**Sf3b2 LD45152p in Drosophila melanogaster**

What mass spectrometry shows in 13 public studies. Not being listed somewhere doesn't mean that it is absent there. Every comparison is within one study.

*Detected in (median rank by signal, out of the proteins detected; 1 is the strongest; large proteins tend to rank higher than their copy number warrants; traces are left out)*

* embryo; no. 940 of 1600 (1 study)
* larva; no. 1700 of 5000 (1 study)
* prepupa; no. 2100 of 6900 (1 study)
* testis; no. 2300 of 5700 (1 study)
* head; no. 2600 of 5300 (3 studies, 2200 to 3100)

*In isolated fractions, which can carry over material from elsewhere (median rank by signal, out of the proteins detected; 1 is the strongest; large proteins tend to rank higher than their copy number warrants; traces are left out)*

* L2-4 cells, final pellet; no. 920 of 3300 (1 study)
* Kc167 cells, nucleus; no. 970 of 3600 (1 study)

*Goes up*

* salm knockdown vs wild type — indirect flight muscles of adult Drosophila melanogaster — 1.6x (n=2)
* 0 h RPF vs -4 h RPF — midguts of w1118 Drosophila melanogaster animals — 1.9x (n=4)

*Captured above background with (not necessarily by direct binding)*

* cytosolic V5-TurboID vs lacZ without TurboID — NeutrAvidin pull-downs of biotinylated proteins from fat body of Drosophila melanogaster larvae 6 h after wing imaginal disc ablation — quantified only in cytosolic V5-TurboID (n=3)
* cytosolic V5-TurboID vs lacZ without TurboID — NeutrAvidin pull-downs of biotinylated proteins from fat body of non-ablated Drosophila melanogaster larvae, sampled at the 0 h time point — quantified only in cytosolic V5-TurboID (n=3)
* formaldehyde crosslinked vs non-crosslinked — oligo-dT polyA+ RNA pull-downs from Drosophila S2 cells — 6.3x (n=3)
* SmD3::HA pull-down vs no-tag control — anti-HA pull-downs from wing imaginal discs of third-instar Drosophila melanogaster larvae — 2.2x (n=4)